== Methanococcus maripaludis proS – Proline--tRNA ligase ==

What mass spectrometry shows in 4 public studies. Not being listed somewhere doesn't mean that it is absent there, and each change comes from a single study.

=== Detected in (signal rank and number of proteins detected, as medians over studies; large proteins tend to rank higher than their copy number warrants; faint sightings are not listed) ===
* cultured cells: rank 300 of 710 (4 studies, 33 to 420)
* cultured cells (Methanococcus maripaludis with Desulfovibrio vulgaris): rank 1200 of 3000 (1 study)

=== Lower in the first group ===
* HR2 coculture sample 1000 vs ancestral coculture, in syntrophic coculture of Methanococcus maripaludis and Desulfovibrio vulgaris: 2.6× (n=5)